== Bos taurus ISYNA1 (Inositol-3-phosphate synthase 1) ==

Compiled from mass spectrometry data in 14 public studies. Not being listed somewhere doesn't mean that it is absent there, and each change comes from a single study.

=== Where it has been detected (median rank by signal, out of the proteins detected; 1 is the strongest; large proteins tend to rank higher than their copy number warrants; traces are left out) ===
* testis — no. 890 of 4400 (1 study)
* rumen epithelium — no. 780 of 3000 (1 study)
* sperm — no. 750 of 1700 (3 studies, 660 to 780)
* anterior pituitary — no. 1200 of 3800 (1 study)
* kidney — no. 1500 of 5200 (1 study)
* arcuate nucleus — no. 1400 of 4300 (1 study)
* submandibular gland — no. 1300 of 3100 (1 study)
* corpus luteum — no. 1000 of 1700 (1 study)

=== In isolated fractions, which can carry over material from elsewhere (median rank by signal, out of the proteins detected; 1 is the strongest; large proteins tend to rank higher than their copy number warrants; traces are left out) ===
* oviduct, decellularized extracellular matrix — no. 87 of 2500 (1 study)
* ovarian cortex, decellularized extracellular matrix — no. 92 of 1900 (1 study)
* ovarian medulla, decellularized extracellular matrix — no. 120 of 2200 (1 study)
* endometrium, decellularized extracellular matrix — no. 120 of 1900 (1 study)
* fetal bovine serum, small extracellular vesicles — no. 230 of 800 (1 study)
* seminal plasma, extracellular vesicles — no. 440 of 1800 (1 study)

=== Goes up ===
* corpus luteum of German Fleckvieh dairy cows; estrous cycle day 8-12 vs day 5-7: 5x (n=8)
* primary bovine myoblast lines derived from skeletal muscle and expanded in culture; conventional differentiation medium vs undifferentiated myoblasts in myoblast medium: 1.6x (n=2)

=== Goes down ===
* small extracellular vesicles isolated by ultracentrifugation from foetal bovine serum; heat inactivation after EV depletion vs no heat inactivation: 2.1x (n=3)
* small extracellular vesicles isolated by ultracentrifugation from foetal bovine serum; heat inactivation after EV depletion vs heat inactivation before EV depletion: 1.8x (n=3)

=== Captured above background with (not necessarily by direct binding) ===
* immunoprecipitates from bovine testis; anti-alpha4s pull-down vs OX8 control antibody pull-down: 4.2x (n=4)